LOC100817203 (Dolichyl-diphosphooligosaccharide--protein glycosyltransferase subunit 1), Glycine max

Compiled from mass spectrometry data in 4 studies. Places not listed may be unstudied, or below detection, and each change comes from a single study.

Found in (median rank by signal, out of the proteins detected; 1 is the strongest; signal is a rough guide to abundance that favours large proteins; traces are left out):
• root	rank 670 of 5500 (1 study)
• alternative protein food	rank 1200 of 4300 (1 study)
• seed	rank 1800 of 3500 (1 study)
• leaf	rank 4000 of 7200 (1 study)